**PA4426 – BON domain-containing protein in Pseudomonas aeruginosa**

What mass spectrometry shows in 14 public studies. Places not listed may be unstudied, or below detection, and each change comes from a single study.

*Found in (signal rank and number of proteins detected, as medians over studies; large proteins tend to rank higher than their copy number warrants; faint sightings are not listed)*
  cultured cells (Pseudomonas aeruginosa with Pseudomonas phage WCHPA-P1) — rank 320 of 3400 (1 study)
  cultured cells (Pseudomonas aeruginosa with Pseudomonas phage phiKZ) — rank 450 of 3000 (2 studies, 340 to 560)
  cultured cells — rank 560 of 2800 (10 studies, middle half 380 to 630)
  intracellular in epithelial cells (Pseudomonas aeruginosa with Homo sapiens) — rank 1000 of 4200 (1 study)

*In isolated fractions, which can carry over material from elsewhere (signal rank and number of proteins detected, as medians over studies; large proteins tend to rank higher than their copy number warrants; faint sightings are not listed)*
  cultured cells, extracellular vesicles — rank 170 of 1500 (2 studies, 130 to 210)
  cultured cells, membranes — rank 110 of 430 (1 study)

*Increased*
  carbenicillin (4 h) vs untreated 4 h control — Pseudomonas aeruginosa clinical isolate LESB58 grown in cation-adjusted Mueller-Hinton broth — 1.8-fold (n=4)
  oxaborole-resistant mutant 5 vs wild type — Pseudomonas aeruginosa cultured in LB medium to early stationary phase — 2.7-fold (n=4)
  oxaborole-resistant mutant 7 vs wild type — Pseudomonas aeruginosa cultured in LB medium to early stationary phase — 2.6-fold (n=4)
  oxaborole-resistant mutant 10 vs wild type — Pseudomonas aeruginosa cultured in LB medium to early stationary phase — 2.4-fold (n=4)
  oxaborole-resistant mutant 11 vs wild type — Pseudomonas aeruginosa cultured in LB medium to early stationary phase — 2.3-fold (n=4)